## Ixodes ricinus A0A6B0V2R9 – Putative kunitz

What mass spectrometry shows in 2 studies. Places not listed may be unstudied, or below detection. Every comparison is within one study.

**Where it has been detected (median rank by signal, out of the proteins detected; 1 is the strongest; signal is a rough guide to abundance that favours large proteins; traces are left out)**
eggs	#2 of 210 (1 study)

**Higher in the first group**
midgut of adult female Ixodes ricinus ticks; 4 days after detachment vs unfed: quantified only in 4 days after detach (n=3)
midgut of adult female Ixodes ricinus ticks; 6 days after detachment vs unfed: quantified only in 6 days after detach (n=3)
midgut of adult female Ixodes ricinus ticks; 11 days after detachment vs unfed: quantified only in 11 days after detach (n=3)